**Rattus norvegicus Lrrc8b, Leucine rich repeat containing 8 VRAC subunit B**

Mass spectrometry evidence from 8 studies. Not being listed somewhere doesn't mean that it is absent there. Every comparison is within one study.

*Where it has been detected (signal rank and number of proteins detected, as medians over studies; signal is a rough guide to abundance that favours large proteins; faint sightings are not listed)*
hippocampus [no. 3800 of 8000 (3 studies, 3100 to 4300)]
frontal cortex [no. 3900 of 6700 (1 study)]
spinal cord [no. 4700 of 7100 (1 study)]
INS-1E cells [no. 6600 of 10000 (1 study)]

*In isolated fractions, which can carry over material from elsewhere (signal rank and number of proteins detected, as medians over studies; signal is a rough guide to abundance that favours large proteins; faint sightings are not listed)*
cortical neurons, cell surface [no. 84 of 830 (1 study)]
L6 myoblasts, membranes [no. 1700 of 6200 (1 study)]

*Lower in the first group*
3 days of differentiation vs undifferentiated myoblasts, in membrane-enriched fraction of rat L6 myoblast cell line differentiated into myotubes: 1.8x (n=3)
7-day myotubes vs undifferentiated myoblasts, in membrane-enriched fraction of rat L6 myoblast cell line differentiated into myotubes: 2.4x (n=3)

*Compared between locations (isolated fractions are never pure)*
membrane fraction vs total lysate, in Rattus norvegicus INS-1E cells: 1.6x higher (n=3)